Title: P32882 – Tubulin beta-2 chain, Gallus gallus

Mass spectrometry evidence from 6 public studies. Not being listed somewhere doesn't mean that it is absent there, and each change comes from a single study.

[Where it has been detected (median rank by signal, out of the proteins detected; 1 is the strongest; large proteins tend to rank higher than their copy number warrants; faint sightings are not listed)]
* midbrain  no. 230 of 5800 (1 study)
* DT40 cells  no. 690 of 4100 (1 study)
* DF-1 cells (Gallus gallus with Infectious bursal disease virus)  no. 960 of 2900 (1 study)
* DF-1 cells  no. 1000 of 2800 (1 study)
* egg tooth  no. 720 of 1400 (1 study)
* embryonic fibroblasts  no. 1100 of 2300 (1 study)
* upper beak epithelium  no. 1000 of 1500 (1 study)

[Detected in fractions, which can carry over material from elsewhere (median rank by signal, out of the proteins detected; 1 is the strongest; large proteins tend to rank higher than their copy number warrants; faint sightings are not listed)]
* DT40 cells, chromatin  no. 1600 of 5700 (1 study)

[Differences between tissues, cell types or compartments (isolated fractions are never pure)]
* migrasomes (trypsin) vs cell body [Gallus gallus embryo cells]: 1.7× lower (n=2)